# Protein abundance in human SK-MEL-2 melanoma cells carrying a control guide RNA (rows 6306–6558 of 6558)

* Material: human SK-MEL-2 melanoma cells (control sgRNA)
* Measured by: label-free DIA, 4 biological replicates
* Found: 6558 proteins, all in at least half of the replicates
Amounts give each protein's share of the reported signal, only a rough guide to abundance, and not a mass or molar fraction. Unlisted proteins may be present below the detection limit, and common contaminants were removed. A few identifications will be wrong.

Rank	Gene	Abundance (ppm)	Found in
6306	GDF2	2.3	3/4
6307	SEMA3D	2.3	4/4
6308	LAMA1	2.3	4/4
6309	LCP2	2.3	4/4
6310	BLTP3B	2.3	4/4
6311	MTUS1	2.3	4/4
6312	SLC29A2	2.3	4/4
6313	ASDURF	2.3	4/4
6314	BCL2L2	2.3	4/4
6315	NAF1	2.2	4/4
6316	COQ10A/COQ10B	2.2	4/4
6317	PRDM10	2.2	4/4
6318	SMPD2	2.2	4/4
6319	CENPQ	2.2	4/4
6320	ALAS1	2.2	4/4
6321	SH3BP5	2.2	4/4
6322	NPAT	2.2	3/4
6323	RNF216	2.2	3/4
6324	CADPS2	2.2	2/4
6325	HPS1	2.2	4/4
6326	JUP	2.2	4/4
6327	TRPV4	2.2	4/4
6328	DENND4A	2.2	4/4
6329	ZNF121/ZNF846/ZNF571/…	2.2	4/4
6330	IFT74	2.2	4/4
6331	CFAP99	2.1	4/4
6332	KDM4B	2.1	4/4
6333	SUCO	2.1	4/4
6334	ANKRD11	2.1	4/4
6335	PRDM15	2.1	4/4
6336	CD99L2	2.1	4/4
6337	ZBTB38	2.1	4/4
6338	ZKSCAN1	2.1	4/4
6339	ALKBH3	2.1	4/4
6340	TRPC4/TRPC5	2.1	3/4
6341	AP5M1	2.1	4/4
6342	GMIP	2.1	4/4
6343	ZNF81	2.1	4/4
6344	FAAP100	2.1	4/4
6345	RAD51D	2.1	4/4
6346	ARHGEF17	2.1	4/4
6347	NAB1	2.1	4/4
6348	FOXD3	2	4/4
6349	AGRN	2	4/4
6350	CHFR	2	4/4
6351	ALMS1	2	4/4
6352	Q96IR3	2	4/4
6353	CENPK	2	3/4
6354	WASHC2C	2	3/4
6355	CFAP141	2	4/4
6356	GLIPR1	2	4/4
6357	GMEB2	2	4/4
6358	DUS4L	2	4/4
6359	ST3GAL1	2	4/4
6360	SEMA6B	2	4/4
6361	MFSD8	1.9	4/4
6362	EME1	1.9	4/4
6363	ANKRD50	1.9	4/4
6364	KIAA0319L	1.9	4/4
6365	RRAS	1.9	4/4
6366	SZT2	1.9	4/4
6367	RHBDF1	1.9	3/4
6368	ATL1	1.9	4/4
6369	KIAA0586	1.9	3/4
6370	ATP11B	1.9	4/4
6371	PLPP6	1.9	4/4
6372	TIGD1	1.8	4/4
6373	BCL9	1.8	4/4
6374	LYST	1.8	4/4
6375	RAD17	1.8	3/4
6376	SSX2IP	1.8	3/4
6377	MANBA	1.8	2/4
6378	SPP1	1.8	4/4
6379	TAPBPL	1.8	4/4
6380	IRX5/IRX2	1.8	4/4
6381	NEDD9	1.8	4/4
6382	PLEKHB2	1.8	4/4
6383	RNF130	1.8	4/4
6384	GON4L	1.8	4/4
6385	PAIP2	1.8	4/4
6386	KLHL20	1.8	4/4
6387	PEX10	1.8	4/4
6388	SERPINB2	1.8	2/4
6389	ZNF770	1.8	4/4
6390	ARHGEF26	1.7	4/4
6391	LRRC1	1.7	4/4
6392	ZNF618	1.7	4/4
6393	TESK2	1.7	4/4
6394	ENGASE	1.7	4/4
6395	GFPT2	1.7	3/4
6396	ATF6	1.7	3/4
6397	HLA-DPB1	1.7	4/4
6398	SCN2A/SCN3A	1.7	3/4
6399	ABCC5	1.7	3/4
6400	MMP8	1.7	4/4
6401	R3HDM1	1.6	4/4
6402	EPC2	1.6	4/4
6403	SLC47A2	1.6	4/4
6404	TMLHE	1.6	4/4
6405	TSPY2/TSPY3/TSPY4/…	1.6	4/4
6406	PCDH1	1.6	4/4
6407	LARP1B	1.6	4/4
6408	TTC33	1.6	4/4
6409	NCOA4	1.6	4/4
6410	MTFR1L	1.5	4/4
6411	PSMB10	1.5	4/4
6412	CAPN15	1.5	4/4
6413	ARMCX1	1.5	3/4
6414	RPS6KC1	1.5	4/4
6415	CLCN6	1.5	4/4
6416	CRTC1	1.5	4/4
6417	R3HCC1L	1.5	4/4
6418	KLHDC2	1.5	4/4
6419	PUSL1	1.5	4/4
6420	RSAD1	1.5	4/4
6421	PCGF6	1.5	4/4
6422	CCDC28A	1.5	4/4
6423	MAGEA3/MAGEA6	1.5	4/4
6424	TECPR1	1.5	4/4
6425	BEND3	1.5	3/4
6426	PRKCZ	1.5	4/4
6427	UBR3	1.4	4/4
6428	KIFC3	1.4	4/4
6429	RTN1	1.4	3/4
6430	GPAM	1.4	2/4
6431	DNAJC21	1.4	4/4
6432	ZFP2	1.4	2/4
6433	SPRY1	1.4	2/4
6434	TFE3	1.4	3/4
6435	RUSC2	1.4	4/4
6436	RNF4	1.4	3/4
6437	MAGEA13P	1.4	4/4
6438	FCHO1	1.4	4/4
6439	ZNF696	1.4	4/4
6440	NXF2/NXF5	1.4	2/4
6441	GTSE1	1.4	4/4
6442	MT-ND2/TXK	1.3	4/4
6443	BRME1	1.3	4/4
6444	MAP3K1	1.3	4/4
6445	MYRIP	1.3	4/4
6446	PCGF5	1.3	4/4
6447	BLOC1S4	1.3	3/4
6448	PPP1R9A	1.3	4/4
6449	FOSL2	1.3	4/4
6450	PLSCR3	1.3	4/4
6451	SS18L1	1.3	4/4
6452	MED31	1.3	4/4
6453	ZBTB17	1.3	4/4
6454	SRR	1.3	3/4
6455	NBEAL1	1.3	4/4
6456	PXDC1	1.3	4/4
6457	PTPRE	1.3	4/4
6458	EPC1	1.3	4/4
6459	ZCCHC7	1.2	3/4
6460	USP30	1.2	3/4
6461	CMTM7	1.2	4/4
6462	TSC1	1.2	4/4
6463	ING5	1.2	4/4
6464	SENP5	1.1	4/4
6465	SPIN2A/SPIN2B	1.1	4/4
6466	SRD5A3	1.1	4/4
6467	GXYLT1	1.1	4/4
6468	FAM185A	1.1	4/4
6469	CCDC186	1.1	3/4
6470	FAM117B	1.1	4/4
6471	IFT81	1.1	3/4
6472	DEF8	1.1	4/4
6473	MTF2	1.1	3/4
6474	AREL1	1.1	3/4
6475	SLC35F5	1.1	4/4
6476	TAF1A	1.1	4/4
6477	GON7	1.1	4/4
6478	VRK2	1	4/4
6479	TBX3	1	2/4
6480	RFTN1	1	4/4
6481	TSPAN9	1	4/4
6482	THEMIS2	0.99	4/4
6483	FBXO9	0.99	2/4
6484	ALG14	0.97	3/4
6485	UBP1	0.97	3/4
6486	TRAF1	0.97	4/4
6487	SEMA6A	0.97	4/4
6488	FBXO5	0.96	4/4
6489	DDHD1	0.95	2/4
6490	TSPAN7	0.94	4/4
6491	TBC1D14	0.93	4/4
6492	SLC35D2	0.91	4/4
6493	HAPSTR1	0.89	4/4
6494	CCPG1	0.87	2/4
6495	TRAF4	0.86	4/4
6496	WDR35	0.85	3/4
6497	RTP4	0.84	4/4
6498	LY96	0.84	2/4
6499	SLX4IP	0.83	4/4
6500	VGF	0.82	2/4
6501	RNF168	0.82	4/4
6502	MUTYH	0.82	2/4
6503	HECTD4	0.81	4/4
6504	MBP	0.8	2/4
6505	RFXAP	0.78	4/4
6506	ARMCX2	0.77	3/4
6507	MXRA7	0.77	4/4
6508	NDUFAF6	0.76	4/4
6509	RIPOR1	0.75	4/4
6510	PYGM	0.75	2/4
6511	GPATCH2L	0.74	3/4
6512	TUB	0.73	3/4
6513	FBXL20	0.72	4/4
6514	VGLL4	0.7	2/4
6515	SNX15	0.7	2/4
6516	FHOD3	0.69	4/4
6517	PRXL2C	0.69	3/4
6518	SS18	0.68	4/4
6519	TGFBI	0.66	2/4
6520	MBLAC1	0.62	3/4
6521	PDE3B	0.62	4/4
6522	FRS2	0.61	4/4
6523	ID1	0.61	4/4
6524	CD320	0.61	4/4
6525	Mgu	0.6	2/4
6526	DIP2A	0.57	3/4
6527	LRRC8D	0.56	4/4
6528	GLI3	0.55	4/4
6529	C22orf39	0.54	4/4
6530	TRMT10A	0.51	2/4
6531	PTPRM	0.49	2/4
6532	OSER1	0.48	2/4
6533	SKA2	0.48	2/4
6534	CNTROB	0.47	3/4
6535	POT1	0.46	4/4
6536	FBXW5	0.46	2/4
6537	EFR3A	0.44	2/4
6538	TMCO4	0.43	4/4
6539	SNAPC1	0.43	4/4
6540	CFHR2	0.4	2/4
6541	QSOX1	0.34	2/4
6542	RBM47	0.32	4/4
6543	NUPR1	0.32	4/4
6544	ROR1	0.28	3/4
6545	TP63	0.27	3/4
6546	SREBF1	0.27	2/4
6547	BORCS7	0.26	3/4
6548	KDM1B	0.25	4/4
6549	SLC2A13	0.24	2/4
6550	APOBEC3G	0.23	3/4
6551	SUPT3H	0.19	2/4
6552	AHDC1	0.19	4/4
6553	PTX3	0.17	2/4
6554	SIAE	0.13	2/4
6555	SCAI	0.1	2/4
6556	GNG5	0.082	3/4
6557	MLX	0.069	2/4
6558	IRF1	0.065	2/4